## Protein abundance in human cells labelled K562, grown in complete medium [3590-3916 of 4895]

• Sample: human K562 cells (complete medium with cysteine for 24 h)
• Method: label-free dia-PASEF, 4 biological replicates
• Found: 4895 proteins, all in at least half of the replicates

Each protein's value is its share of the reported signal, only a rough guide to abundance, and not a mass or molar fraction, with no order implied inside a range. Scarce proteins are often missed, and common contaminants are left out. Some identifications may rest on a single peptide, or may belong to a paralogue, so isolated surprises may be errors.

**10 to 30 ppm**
gene	protein
AAR2	Protein AAR2 homolog
ABCB6	ATP-binding cassette sub-family B member 6
ACBD7	Acyl-CoA-binding domain-containing protein 7
ACSL4	Long-chain-fatty-acid--CoA ligase 4
ADAMTSL4	ADAMTS-like protein 4
ADISSP	Adipose-secreted signaling protein
AFF1	AF4/FMR2 family member 1
AFG2A	ATPase family gene 2 protein homolog A
AFG3L2	Mitochondrial inner membrane m-AAA protease component AFG3L2
AGPS	Alkyldihydroxyacetonephosphate synthase, peroxisomal
AHCYL2	Adenosylhomocysteinase 3
AK4	Adenylate kinase 4, mitochondrial
AKAP17A	A-kinase anchor protein 17A
ALDH18A1	Delta-1-pyrroline-5-carboxylate synthase
ALDH1B1	Aldehyde dehydrogenase X, mitochondrial
ALX3	Homeobox protein aristaless-like 3
AMOTL1	Angiomotin-like protein 1
ARFGEF1	Brefeldin A-inhibited guanine nucleotide-exchange protein 1
ARHGAP18	Rho GTPase-activating protein 18
ARHGAP25	Rho GTPase-activating protein 25
ARNT	Aryl hydrocarbon receptor nuclear translocator
ARRB1	Beta-arrestin-1
ASL	Argininosuccinate lyase
ASPH	Aspartyl/asparaginyl beta-hydroxylase
ATAD2	ATPase family AAA domain-containing protein 2
ATG13	Autophagy-related protein 13
ATG16L1	Autophagy-related protein 16-1
ATG4B	Cysteine protease ATG4B
ATP7A	Copper-transporting ATPase 1
ATXN3	Ataxin-3
AUNIP	Aurora kinase A- and ninein-interacting protein
AUP1	Lipid droplet-regulating VLDL assembly factor AUP1
BAIAP2L1	BAR/IMD domain-containing adapter protein 2-like 1
BMS1	Ribosome biogenesis protein BMS1 homolog
BRCA1	Breast cancer type 1 susceptibility protein
BRD7	Bromodomain-containing protein 7
CARD9	Caspase recruitment domain-containing protein 9
CC2D1B	Coiled-coil and C2 domain-containing protein 1B
CCDC85B	Coiled-coil domain-containing protein 85B
CCDC85C	Coiled-coil domain-containing protein 85C
CCP110	Centriolar coiled-coil protein of 110 kDa
CCZ1B/CCZ1	Vacuolar fusion protein CCZ1 homolog B
CDCA8	Borealin
CDK9	Cyclin-dependent kinase 9
CDKAL1	Threonylcarbamoyladenosine tRNA methylthiotransferase
CDYL	Chromodomain Y-like protein
CEBPZ	CCAAT/enhancer-binding protein zeta
CENPH	Centromere protein H
CHD8	Chromodomain-helicase-DNA-binding protein 8
CHID1	Chitinase domain-containing protein 1
CHMP6	Charged multivesicular body protein 6
CIC	Protein capicua homolog
CINP	Cyclin-dependent kinase 2-interacting protein
CITED2	Cbp/p300-interacting transactivator 2
CLP1	Polyribonucleotide 5'-hydroxyl-kinase Clp1
CLPX	ATP-dependent clpX-like chaperone, mitochondrial
CMAS	N-acylneuraminate cytidylyltransferase
CMTR1	Cap-specific mRNA (nucleoside-2'-O-)-methyltransferase 1
CNOT10	CCR4-NOT transcription complex subunit 10
CPAP	Centrosomal P4.1-associated protein
CRADD	Death domain-containing protein CRADD
CREG1	Protein CREG1
CREM	cAMP-responsive element modulator
CRIP2	Cysteine-rich protein 2
CTDP1	RNA polymerase II subunit A C-terminal domain phosphatase
CUL3	Cullin-3
CWC22	Pre-mRNA-splicing factor CWC22 homolog
CYFIP1	Cytoplasmic FMR1-interacting protein 1
DAP3	Small ribosomal subunit protein mS29
DDX10	Probable ATP-dependent RNA helicase DDX10
DDX50	ATP-dependent RNA helicase DDX50
DESI1	Desumoylating isopeptidase 1
DLG1	Disks large homolog 1
DNAAF10	Dynein axonemal assembly factor 10
DNAJB12	DnaJ homolog subfamily B member 12
DNAJC11	DnaJ homolog subfamily C member 11
DNAJC19	Mitochondrial import inner membrane translocase subunit TIM14
DNAJC24	DnaJ homolog subfamily C member 24
DNM3	Dynamin-3
DOCK8	Dedicator of cytokinesis protein 8
DOK1	Docking protein 1
DPM3	Dolichol-phosphate mannosyltransferase subunit 3
DUSP3	Dual specificity protein phosphatase 3
E2F3	Transcription factor E2F3
ECHDC1	Ethylmalonyl-CoA decarboxylase
EIF2AK2	Interferon-induced, double-stranded RNA-activated protein kinase
EMC1	ER membrane protein complex subunit 1
ENDOD1	Endonuclease domain-containing 1 protein
ENTR1	Endosome-associated-trafficking regulator 1
EP300	Histone acetyltransferase p300
EP400P1	Putative EP400-like protein
EPM2AIP1	EPM2A-interacting protein 1
ERI3	ERI1 exoribonuclease 3
ESCO2	N-acetyltransferase ESCO2
ESYT2	Extended synaptotagmin-2
EVI2B	Protein EVI2B
EXOC3	Exocyst complex component 3
EXOC8	Exocyst complex component 8
EXOSC1	Exosome complex component CSL4
FAM107B	Protein FAM107B
FCGR2C	Low affinity immunoglobulin gamma Fc region receptor II-c
FDFT1	Squalene synthase
FLII	Protein flightless-1 homolog
FMNL1	Formin-like protein 1
FOSL2	Fos-related antigen 2
FOXO3	Forkhead box protein O3
GAB3	GRB2-associated-binding protein 3
GBE1	1,4-alpha-glucan-branching enzyme
GCC1	GRIP and coiled-coil domain-containing protein 1
GEMIN7	Gem-associated protein 7
GEN1	Flap endonuclease GEN homolog 1
GFI1B	Zinc finger protein Gfi-1b
GLS	Glutaminase kidney isoform, mitochondrial
GMDS	GDP-mannose 4,6 dehydratase
GMPPB	Mannose-1-phosphate guanylyltransferase catalytic subunit beta
GMPR	GMP reductase 1
GNA11	Guanine nucleotide-binding protein subunit alpha-11
GNE	Bifunctional UDP-N-acetylglucosamine 2-epimerase/N-acetylmannosamine kinase
GNPNAT1	Glucosamine 6-phosphate N-acetyltransferase
GOLIM4	Golgi integral membrane protein 4
GOLPH3	Golgi phosphoprotein 3
GSK3A	Glycogen synthase kinase-3 alpha
GSTM2	Glutathione S-transferase Mu 2
GSTZ1	Maleylacetoacetate isomerase
GYS1	Glycogen [starch] synthase, muscle
HDAC7	Histone deacetylase 7
HEBP1	Heme-binding protein 1
IARS2	Isoleucine--tRNA ligase, mitochondrial
ID1	DNA-binding protein inhibitor ID-1
IDH3B	Isocitrate dehydrogenase [NAD] subunit beta, mitochondrial
IFI35	Interferon-induced 35 kDa protein
IFT74	Intraflagellar transport protein 74 homolog
ING5	Inhibitor of growth protein 5
INTS11	Integrator complex subunit 11
INTS13	Integrator complex subunit 13
INTS14	Integrator complex subunit 14
IPO8	Importin-8
ISG15	Ubiquitin-like protein ISG15
KCT2	Keratinocyte-associated transmembrane protein 2
KIF23	Kinesin-like protein KIF23
KLC2	Kinesin light chain 2
KLF16	Krueppel-like factor 16
KNTC1	Kinetochore-associated protein 1
L3HYPDH	Trans-3-hydroxy-L-proline dehydratase
LAMTOR2	Ragulator complex protein LAMTOR2
LARP7	La-related protein 7
LDAH	Lipid droplet-associated hydrolase
LRCH3	DISP complex protein LRCH3
LRRC57	Leucine-rich repeat-containing protein 57
LRWD1	Leucine-rich repeat and WD repeat-containing protein 1
MACROD1	ADP-ribose glycohydrolase MACROD1
MAF1	Repressor of RNA polymerase III transcription MAF1 homolog
MAGT1	Dolichyl-diphosphooligosaccharide--protein glycosyltransferase subunit MAGT1
MAPK9	Mitogen-activated protein kinase 9
MARCKS	Myristoylated alanine-rich C-kinase substrate
MASTL	Serine/threonine-protein kinase greatwall
MCRIP2	MAPK regulated corepressor interacting protein 2
MDN1	Midasin
ME1	NADP-dependent malic enzyme
MEAK7	MTOR-associated protein MEAK7
MED19	Mediator of RNA polymerase II transcription subunit 19
MED20	Mediator of RNA polymerase II transcription subunit 20
METTL2B	tRNA N(3)-cytidine methyltransferase METTL2B
MGA	MAX gene-associated protein
MICAL3	[F-actin]-monooxygenase MICAL3
MMP15	Matrix metalloproteinase-15
MOV10	Helicase MOV-10
MRPL23	Large ribosomal subunit protein uL23m
MRPS18B	Small ribosomal subunit protein mS40
MTCH2	Mitochondrial carrier homolog 2
MTR	Methionine synthase
NABP1/NABP2	SOSS complex subunit B2
NAF1	H/ACA ribonucleoprotein complex non-core subunit NAF1
NAGA	Alpha-N-acetylgalactosaminidase
NCBP2AS2	Protein NCBP2AS2
NCDN	Neurochondrin
NCK2	Cytoplasmic protein NCK2
NDUFB8	NADH dehydrogenase [ubiquinone] 1 beta subcomplex subunit 8, mitochondrial
NECAP1	Adaptin ear-binding coat-associated protein 1
NFAT5	Nuclear factor of activated T-cells 5
NFIB	Nuclear factor 1 B-type
NIPSNAP2	Protein NipSnap homolog 2
NIT2	Omega-amidase NIT2
NOC2L	Nucleolar complex protein 2 homolog
NOL11	Nucleolar protein 11
NOMO1	BOS complex subunit NOMO1
NOTCH1	Neurogenic locus notch homolog protein 1
NPTN	Neuroplastin
NT5C2	Cytosolic purine 5'-nucleotidase
NUP188	Nucleoporin NUP188
NUP42	Nucleoporin NUP42
NXT2/NXT1	NTF2-related export protein 2
OCRL	Inositol polyphosphate 5-phosphatase OCRL
OTUD4	OTU domain-containing protein 4
PACSIN3	Protein kinase C and casein kinase substrate in neurons protein 3
PALM3	Paralemmin-3
PANK4	4'-phosphopantetheine phosphatase
PEPD	Xaa-Pro dipeptidase
PEX5	Peroxisomal targeting signal 1 receptor
PFKFB2	6-phosphofructo-2-kinase/fructose-2,6-bisphosphatase 2
PFKM	ATP-dependent 6-phosphofructokinase, muscle type
PHIP	PH-interacting protein
PHLDB1	Pleckstrin homology-like domain family B member 1
PI4KB	Phosphatidylinositol 4-kinase beta
PIP4K2C	Phosphatidylinositol 5-phosphate 4-kinase type-2 gamma
PIP4P1	Type 1 phosphatidylinositol 4,5-bisphosphate 4-phosphatase
PIP5K1A	Phosphatidylinositol 4-phosphate 5-kinase type-1 alpha
PITPNA	Phosphatidylinositol transfer protein alpha isoform
PITRM1	Presequence protease, mitochondrial
PKNOX1	Homeobox protein PKNOX1
PKP4	Plakophilin-4
POFUT2	GDP-fucose protein O-fucosyltransferase 2
POLA2	DNA polymerase alpha subunit B
POP7	Ribonuclease P protein subunit p20
POU2F1	POU domain, class 2, transcription factor 1
PPWD1	Peptidylprolyl isomerase domain and WD repeat-containing protein 1
PRCP	Lysosomal Pro-X carboxypeptidase
PRPF39	Pre-mRNA-processing factor 39
PRPSAP1	Phosphoribosyl pyrophosphate synthase-associated protein 1
PTGFRN	Prostaglandin F2 receptor negative regulator
PTP4A2	Protein tyrosine phosphatase type IVA 2
PTRH2	Peptidyl-tRNA hydrolase 2, mitochondrial
PUS1	Pseudouridylate synthase 1 homolog
RAB18	Ras-related protein Rab-18
RAB5B	Ras-related protein Rab-5B
RAD18	E3 ubiquitin-protein ligase RAD18
RC3H1	Roquin-1
RCOR3	REST corepressor 3
REPIN1	DNA-binding protein REPIN1
RER1	Protein RER1
RFLNB	Refilin-B
RFX1	MHC class II regulatory factor RFX1
RIOX1	Ribosomal oxygenase 1
RLIG1	RNA ligase 1
RMND5A	E3 ubiquitin-protein transferase RMND5A
RNF115	E3 ubiquitin-protein ligase RNF115
RP9	Retinitis pigmentosa 9 protein
RPL7L1	Ribosomal protein uL30-like
RPP30	Ribonuclease P protein subunit p30
S100PBP	S100P-binding protein
SAP130	Histone deacetylase complex subunit SAP130
SCFD1	Sec1 family domain-containing protein 1
SCNM1	Sodium channel modifier 1
SDAD1	Protein SDA1 homolog
SEC23A	Protein transport protein Sec23A
SEC62	Translocation protein SEC62
SH3BGRL2	SH3 domain-binding glutamic acid-rich-like protein 2
SLC25A4	ADP/ATP translocase 1
SLC30A1	Proton-coupled zinc antiporter SLC30A1
SLC7A1	High affinity cationic amino acid transporter 1
SLC9A6	Sodium/hydrogen exchanger 6
SLMAP	Sarcolemmal membrane-associated protein
SMC3	Structural maintenance of chromosomes protein 3
SMYD5	Protein-lysine N-trimethyltransferase SMYD5
SNAPC5	snRNA-activating protein complex subunit 5
SNX11	Sorting nexin-11
SNX27	Sorting nexin-27
SP2	Transcription factor Sp2
SPRY4	Protein sprouty homolog 4
SREK1	Splicing regulatory glutamine/lysine-rich protein 1
SRSF8	Serine/arginine-rich splicing factor 8
SS18L1	Calcium-responsive transactivator
SSX1	Protein SSX1
STIL	SCL-interrupting locus protein
STXBP1	Syntaxin-binding protein 1
SUCLA2	Succinate--CoA ligase [ADP-forming] subunit beta, mitochondrial
SUDS3	Sin3 histone deacetylase corepressor complex component SDS3
SUN1	SUN domain-containing protein 1
SWI5	DNA repair protein SWI5 homolog
TAF6	Transcription initiation factor TFIID subunit 6
TAF9	Transcription initiation factor TFIID subunit 9
TBC1D13	TBC1 domain family member 13
TBC1D23	TBC1 domain family member 23
TBL1X	F-box-like/WD repeat-containing protein TBL1X
TCEAL1	Transcription elongation factor A protein-like 1
TCF4	Transcription factor 4
TFE3	Transcription factor E3
TIMM10B	Mitochondrial import inner membrane translocase subunit Tim10 B
TLE5	TLE family member 5
TLK2	Serine/threonine-protein kinase tousled-like 2
TM9SF3	Transmembrane 9 superfamily member 3
TMED2	Transmembrane emp24 domain-containing protein 2
TMEM106B	Transmembrane protein 106B
TMEM179B	Transmembrane protein 179B
TMT1A	Thiol S-methyltransferase TMT1A
TOE1	Target of EGR1 protein 1
TOR1AIP2	Torsin-1A-interacting protein 2
TRAK1	Trafficking kinesin-binding protein 1
TRAPPC12	Trafficking protein particle complex subunit 12
TRAPPC8	Trafficking protein particle complex subunit 8
TRIM11	E3 ubiquitin-protein ligase TRIM11
TRIM5	Tripartite motif-containing protein 5
TRMT1	tRNA (guanine(26)-N(2))-dimethyltransferase
TRNT1	CCA tRNA nucleotidyltransferase 1, mitochondrial
TSPYL1	Testis-specific Y-encoded-like protein 1
TTI2	TELO2-interacting protein 2
TUBA3FP	Tubulin alpha 3f pseudogene
TXNDC2	Thioredoxin domain-containing protein 2
UBE2T	Ubiquitin-conjugating enzyme E2 T
UBE4B	Ubiquitin conjugation factor E4 B
UHRF1	E3 ubiquitin-protein ligase UHRF1
USP20	Ubiquitin carboxyl-terminal hydrolase 20
USP42	Ubiquitin carboxyl-terminal hydrolase 42
UTP18	U3 small nucleolar RNA-associated protein 18 homolog
UTP25	U3 small nucleolar RNA-associated protein 25 homolog
VAC14	Protein VAC14 homolog
VKORC1	Vitamin K epoxide reductase complex subunit 1
VMP1	Vacuole membrane protein 1
VPS11	Vacuolar protein sorting-associated protein 11 homolog
VPS26B	Vacuolar protein sorting-associated protein 26B
WASH6P	WAS protein family homolog 6
WASL	Actin nucleation-promoting factor WASL
WDR37	WD repeat-containing protein 37
WDR83	WD repeat domain-containing protein 83
WIPI2	WD repeat domain phosphoinositide-interacting protein 2
YAF2	YY1-associated factor 2
YDJC	Carbohydrate deacetylase
YIPF5	Protein YIPF5
YME1L1	ATP-dependent zinc metalloprotease YME1L1
ZBTB7A	Zinc finger and BTB domain-containing protein 7A
ZGPAT	Zinc finger CCCH-type with G patch domain-containing protein
ZKSCAN8	Zinc finger protein with KRAB and SCAN domains 8
ZNF524	Zinc finger protein 524
ZNF574	Zinc finger protein 574
ZNF580	Zinc finger protein 580
ZNF646	Zinc finger protein 646
ZNG1B/ZNG1A	Zinc-regulated GTPase metalloprotein activator 1B